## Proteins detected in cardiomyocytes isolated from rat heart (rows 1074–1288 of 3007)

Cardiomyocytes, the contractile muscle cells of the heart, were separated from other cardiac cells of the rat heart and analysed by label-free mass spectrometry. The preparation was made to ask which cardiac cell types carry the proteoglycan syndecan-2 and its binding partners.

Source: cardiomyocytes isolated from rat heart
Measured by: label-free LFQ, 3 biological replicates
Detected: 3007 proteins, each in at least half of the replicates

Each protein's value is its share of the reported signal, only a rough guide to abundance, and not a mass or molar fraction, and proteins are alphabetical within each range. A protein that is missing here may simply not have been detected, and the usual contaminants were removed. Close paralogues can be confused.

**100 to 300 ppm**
A1m Alpha-1-macroglobulin
Ahcyl1 S-adenosylhomocysteine hydrolase-like protein 1
Aldh16a1 Aldehyde dehydrogenase family 16 member A1
Ap1b1 AP-1 complex subunit beta-1
Arf4 ADP-ribosylation factor 4
Atp6v1h V-type proton ATPase subunit H
Btf3 Transcription factor BTF3
Cand2 Cullin-associated NEDD8-dissociated protein 2
Colgalt1
Cul1 Cullin-1
Gsto1 Glutathione S-transferase omega-1
Idi1 Isopentenyl-diphosphate Delta-isomerase 1
Larp1 La ribonucleoprotein 1, translational regulator
Lmod2 Leiomodin-2
Manf Mesencephalic astrocyte-derived neurotrophic factor
Mlec Malectin
Mpc2 Mitochondrial pyruvate carrier 2
Mvd Diphosphomevalonate decarboxylase
Nutf2 Nuclear transport factor 2
Pccb
Pdhx Dihydrolipoamide acetyltransferase component of pyruvate dehydrogenase complex
Phpt1
Ppp2r4 Serine/threonine-protein phosphatase 2A activator
Ptgr2 Prostaglandin reductase 2
Sacm1l Phosphatidylinositol-3-phosphatase SAC1
Sec24c SEC24 homolog C, COPII coat complex component
Snx12 Sorting nexin 12
Srp72 Signal recognition particle subunit SRP72
Srpra Signal recognition particle receptor subunit alpha

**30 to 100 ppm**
A0A0G2K8K0
Actr1b
Adh5
Adssl1
Afg3l2
Agfg1
Alad
Ank3
Ap1m1
Ap2a1
Ap2m1
Ap3d1
Apool
Arhgef1
Arl3
Atl3
Atp1b3
Atp6v1c1
Bpnt1
Bzw1
Capn1
Capza1
Cavin2
Cbx3
Ccdc141
Ccn2
Ckap5
Clasp1
Clns1a
Col12a1
Col5a2
Comt
Cops5
Cops8
Coq9
Coro1b
Cox20
Crk
Csde1
Cttn
Cul3
Cyrib
Dad1
Dap3
Ddx19a
Dmd
Dnaja1
Dnajc13
Drg2
Dynlt1
Eif5b
Elp1
Erap1
Fam114a2
Fam162a
Fhl2
Fkbp4
Fxr1
Fyco1
Galns
Gbe1
Gns
Golga2
Golt1b
Gpnmb
Gsk3b
Hccs
Hexa
Hist1h2bl
Hmbs
Hmox1
Hook3
Hspb8
Igf2bp3
Impdh1
Inpp1
Jph2
Jpt1
Kank2
Klhl41
Lamp2
Lipa
Mapk3
Mccc2
Mff
Mipep
Mrpl10
Mrps22
Mtrf1
Myadm
Naga
Nampt
Napa
Nbas
Nceh1
Ncln
Ncstn
Ndufa12
Ndufa2
Ndufb1
Ndufb11
Ndufc2
Ndufs6
Nebl
Nploc4
Nudt2
Nup62
Osbp
Pacsin2
Pdcd6
Pfdn2
Pgrmc2
Pkia
Pld3
Poldip2
Pon2
Ppp1r12a
Prkab1
Prmt5
Prps1
Prrc1
Psmd14
Psmd9
Ptk7
Ptms
Rab11fip5
Rab18
Rab21
Rab5c
Raph1
Rbbp4
Rbpms
Rnpep
Ro60
Rps21
Rps23
Rps26
Rras
Rtca
Rtn3
Sar1b
Scp2
Scrn1
Sdhc
Sec24a
Sec61b
Selenof
Serpinb9
Sf3b1
Sfnl1
Sgta
Sh3gl1
Slc12a7
Slc7a5
Slk
Snap91
Snrnp200
Spag9
Sri
Srp54
Srsf6
Stoml2
Tecr
Tesc
Timm8a
Tnni1
Tnpo3
Tom1
Tpr
Trim55
Tsg101
Tst
Txndc17
U2af2
Uap1l1
Uba3
Ubqln2
Uchl3
Ufl1
Ufm1
Unc5b
Urod
Usp15
Vamp3
Vps4b
Vtn